== Type IV pilus inner membrane component PilN (pilN) in Pseudomonas aeruginosa ==

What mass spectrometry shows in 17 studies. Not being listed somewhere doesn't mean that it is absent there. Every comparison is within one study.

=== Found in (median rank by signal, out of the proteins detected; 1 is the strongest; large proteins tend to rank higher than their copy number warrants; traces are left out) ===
• cultured cells (Pseudomonas aeruginosa with Pseudomonas phage WCHPA-P1) [rank 610 of 3400 (1 study)]
• cultured cells (Pseudomonas aeruginosa with Achromobacter xylosoxidans) [rank 320 of 840 (1 study)]
• intracellular in epithelial cells (Pseudomonas aeruginosa with Homo sapiens) [rank 850 of 4200 (1 study)]
• cultured cells [rank 930 of 2800 (14 studies, middle half 600 to 1100)]
• cultured cells (Pseudomonas aeruginosa with Pseudomonas phage phiKZ) [rank 1200 of 3000 (2 studies, 1000 to 1400)]

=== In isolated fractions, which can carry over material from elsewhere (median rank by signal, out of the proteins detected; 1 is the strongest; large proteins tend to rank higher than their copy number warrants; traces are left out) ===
• cultured cells, membranes [rank 220 of 3600 (1 study)]

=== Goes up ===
• oxaborole-resistant mutant 11 vs wild type — Pseudomonas aeruginosa cultured in LB medium to early stationary phase — 1.7-fold (n=4)
• nutrient-replete growth vs 48 h nitrogen starvation — Pseudomonas aeruginosa UCBPP-PA14 cells in MOPS minimal medium — 1.8-fold (n=4)